Arabidopsis thaliana BRISC and BRCA1-A complex member 1 (At4g32960)

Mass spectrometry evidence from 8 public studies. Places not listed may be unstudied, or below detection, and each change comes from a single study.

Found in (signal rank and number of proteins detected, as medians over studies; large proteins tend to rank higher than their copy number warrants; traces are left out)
* root: rank 3000 of 7100 (2 studies, 2400 to 3600)
* seed: rank 3800 of 7800 (1 study)
* seedling: rank 3700 of 6100 (1 study)
* whole plant: rank 5400 of 8200 (2 studies, 4000 to 6900)

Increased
* Arabidopsis thaliana plants; carbon starvation vs control with carbon, in atg5 knockout: 1.7x (n=4)
* Arabidopsis thaliana plants; carbon starvation vs control with carbon, in atg7 knockout: 2.1x (n=4)
* Arabidopsis thaliana plants; nitrogen starvation vs control with nitrogen, in atg7 knockout: 1.9x (n=4)
* Arabidopsis thaliana plants; carbon starvation vs control with carbon, in atg8 nine-gene mutant: 1.9x (n=4)

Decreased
* shoots of 14-day-old Arabidopsis thaliana seedlings grown on MS Gelzan plates; proUBQ10::sfGFP-MfnG (OMY-producing) vs wild type: 2.1x (n=3)

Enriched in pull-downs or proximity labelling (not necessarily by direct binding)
* streptavidin-enriched biotinylated proteins from aerial parts of estradiol-induced transgenic Arabidopsis thaliana plants; MKK1-TurboID pull-down vs TurboID alone: 3.1x (n=3)
* streptavidin-enriched biotinylated proteins from aerial parts of estradiol-induced transgenic Arabidopsis thaliana plants; MKK2-TurboID pull-down vs TurboID alone: 2.6x (n=3)